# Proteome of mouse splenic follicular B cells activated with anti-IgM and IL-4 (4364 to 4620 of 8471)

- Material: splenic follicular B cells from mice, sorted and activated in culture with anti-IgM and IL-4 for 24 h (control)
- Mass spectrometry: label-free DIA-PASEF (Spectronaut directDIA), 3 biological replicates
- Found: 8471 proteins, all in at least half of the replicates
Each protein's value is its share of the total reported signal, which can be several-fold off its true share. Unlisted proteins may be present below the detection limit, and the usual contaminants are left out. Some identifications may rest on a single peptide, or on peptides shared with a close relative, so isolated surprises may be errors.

Renbp: 20 ppm; Dpy19l1: 20 ppm; Msh3: 20 ppm; Dus2: 20 ppm; Gbp5: 20 ppm; P01864 (Ig gamma-2A chain C region secreted form): 20 ppm; Polr2j: 20 ppm; Trmu: 20 ppm; Slc35b1: 20 ppm; Tinf2: 20 ppm; Pnpla6: 20 ppm; Clcn3: 20 ppm; Traf7: 20 ppm; Rcn2: 20 ppm; Klhl6: 20 ppm; Setdb2: 20 ppm; Nsd2: 20 ppm; Rad17: 20 ppm; Erlin1: 20 ppm.
Pxdc1: 20 ppm; Mrpl17: 20 ppm; Cwf19l2: 20 ppm; Q8WUR0 (Protein C19orf12 homolog): 20 ppm; Mapkapk3: 20 ppm; Alg10b: 20 ppm; Ogg1: 20 ppm; Rnf123: 20 ppm; Glce: 20 ppm; Lrrc57: 20 ppm; Qsox2: 20 ppm; Phf1: 20 ppm; Pqbp1: 20 ppm; Ndufb11: 20 ppm; Ntan1: 20 ppm; Rb1: 20 ppm; Fem1b: 20 ppm; Dohh: 20 ppm; Coq4: 20 ppm.
Etv6: 20 ppm; Hps6: 20 ppm; Ehhadh: 20 ppm; Swi5: 20 ppm; Guf1: 20 ppm; Mmab: 20 ppm; Comtd1: 20 ppm; Sh3bp2: 20 ppm; Mvk: 20 ppm; Snrpf: 20 ppm; Ypel5: 20 ppm; Mdm1: 20 ppm; Ift140: 20 ppm; P01648 (Ig kappa chain V-V region HP 91A3): 20 ppm; Rwdd4: 20 ppm; Ero1b: 20 ppm; Mrpl28: 20 ppm; Ttc39b: 20 ppm; Calhm2: 20 ppm.
Gatb: 20 ppm; Jak3: 20 ppm; Fxn: 20 ppm; Atxn2: 20 ppm; Phf20l1: 20 ppm; Dnajc10: 20 ppm; Rere: 20 ppm; Cep41: 20 ppm; Aagab: 20 ppm; Ltv1: 20 ppm; Zmym6: 20 ppm; Rufy2: 20 ppm; Nudt9: 20 ppm; Sos1: 20 ppm; Glmp: 20 ppm; Emc7: 20 ppm; Ctnna1: 20 ppm; Uimc1: 20 ppm; Ptpn12: 20 ppm.
Sec62: 20 ppm; Pc: 19 ppm; Cux1: 19 ppm; Cd2: 19 ppm; Nol12: 19 ppm; Pcgf6: 19 ppm; Fcsk: 19 ppm; Retreg1: 19 ppm; Dnajb6: 19 ppm; Srpk2: 19 ppm; Timm9: 19 ppm; Aff3: 19 ppm; Iscu: 19 ppm; Pdlim7: 19 ppm; Alkbh3: 19 ppm; Thyn1: 19 ppm; Hacl1: 19 ppm; Tmem209: 19 ppm; Pakap: 19 ppm.
Atp1b1: 19 ppm; Rps6kb2: 19 ppm; Il21r: 19 ppm; Tmem131l: 19 ppm; Nubpl: 19 ppm; Hmgxb4: 19 ppm; Egr3: 19 ppm; Timm8b: 19 ppm; Scarb2: 19 ppm; Pex16: 19 ppm; Mast3: 19 ppm; Fibp: 19 ppm; Thap11: 19 ppm; Uvssa: 19 ppm; Baz2b: 19 ppm; Aldh7a1: 19 ppm; Hus1: 19 ppm; Sumf2: 19 ppm; Tmem126a: 19 ppm.
Crbn: 19 ppm; Mki67: 19 ppm; Trim30a: 19 ppm; Ccdc71l: 19 ppm; Mrpl53: 19 ppm; Eef1akmt1: 19 ppm; Mapk8ip3: 19 ppm; Sp1: 19 ppm; Usp28: 19 ppm; Lage3: 19 ppm; Wdr24: 19 ppm; Pold4: 19 ppm; Dpysl3: 19 ppm, seen in 2 of 3; Vmp1: 19 ppm; Prim2: 19 ppm; Fiz1: 19 ppm; Etv3: 19 ppm; Hivep2: 19 ppm; Mprip: 19 ppm.
Sp2: 19 ppm; Hscb: 19 ppm; Cep120: 19 ppm; Gcfc2: 19 ppm; Dph7: 19 ppm; Glyctk: 19 ppm; Yrdc: 19 ppm; Atpaf1: 19 ppm; Edrf1: 19 ppm; Tmem160: 19 ppm; Kansl2: 19 ppm; Tpk1: 19 ppm; Hmg20a: 19 ppm; Ube2g2: 19 ppm; Thoc7: 19 ppm; Pfdn4: 19 ppm; Frmd8: 19 ppm; Tfdp1: 19 ppm; Txndc15: 19 ppm.
Rab29: 19 ppm; Pcyt1a: 19 ppm; Ankib1: 19 ppm; Faah: 19 ppm; Ddx28: 19 ppm; Paxx: 19 ppm; Map2k7: 19 ppm; Sh2d2a: 19 ppm; Fgfr1op2: 19 ppm; Fam118b: 19 ppm; Yeats2: 18 ppm; Uck2: 18 ppm; Ap5m1: 18 ppm; Manba: 18 ppm; Lrrc41: 18 ppm; Kin: 18 ppm; Mast4: 18 ppm; Clpb: 18 ppm; Stambpl1: 18 ppm.
Abhd14b: 18 ppm; Fuca1: 18 ppm; Calcoco1: 18 ppm; Map3k2: 18 ppm; Gga3: 18 ppm; Taf7: 18 ppm; Bcap29: 18 ppm; Nucb2: 18 ppm; Maip1: 18 ppm; Ogfod1: 18 ppm; Clcc1: 18 ppm; Cyb5r1: 18 ppm; Brd9: 18 ppm; Oasl1: 18 ppm; Gtf2h1: 18 ppm; Agpat2: 18 ppm; Ccdc90b: 18 ppm; Vma21: 18 ppm; Ing3: 18 ppm.
Aar2: 18 ppm; Abitram: 18 ppm; Adap1: 18 ppm; Zftraf1: 18 ppm; Ric1: 18 ppm; Mrps18b: 18 ppm; Dph6: 18 ppm; Ncoa7: 18 ppm; Fbxl12: 18 ppm, seen in 2 of 3; Plcb3: 18 ppm; Pycr1: 18 ppm; Emc3: 18 ppm; Gm12250: 18 ppm; Mettl14: 18 ppm; Dclk2: 18 ppm; Max: 18 ppm; Idua: 18 ppm; Lmf1: 18 ppm; Nom1: 18 ppm.
Phaf1: 18 ppm; Snap47: 18 ppm; Slfn8: 18 ppm; Nup42: 18 ppm; Dpysl4: 18 ppm, seen in 2 of 3; Abcc4: 18 ppm; Strada: 18 ppm; Rbm15b: 18 ppm; Rad54l2: 18 ppm; Nabp1: 18 ppm; Birc3: 18 ppm; Zbed6: 18 ppm; Tacc1: 18 ppm; Ofd1: 18 ppm; Tsen54: 18 ppm; Pofut2: 18 ppm; Ttf1: 18 ppm; Gosr1: 18 ppm; Rchy1: 18 ppm.
Tbc1d22a: 18 ppm; Brwd1: 18 ppm; Oxa1l: 18 ppm; Kndc1: 18 ppm; Tdrd7: 18 ppm; Hspbap1: 18 ppm; Dctn5: 18 ppm; Leo1: 18 ppm; P01750 (Ig heavy chain V region 102): 18 ppm; Nme3: 18 ppm; Slu7: 18 ppm; Ttc9c: 18 ppm; Prkar2a: 18 ppm; Ankrd10: 18 ppm; Entpd5: 18 ppm; Dctpp1: 18 ppm; Q922M7 (Ashwin): 18 ppm; Zbtb14: 18 ppm; Ftsj1: 18 ppm.
Npc1: 18 ppm; Slc25a53: 17 ppm; Erlec1: 17 ppm; Znf263: 17 ppm; Ubl5: 17 ppm; Dnajb2: 17 ppm; Map2k6: 17 ppm; Supt20h: 17 ppm; Ipo13: 17 ppm; B3gnt8: 17 ppm.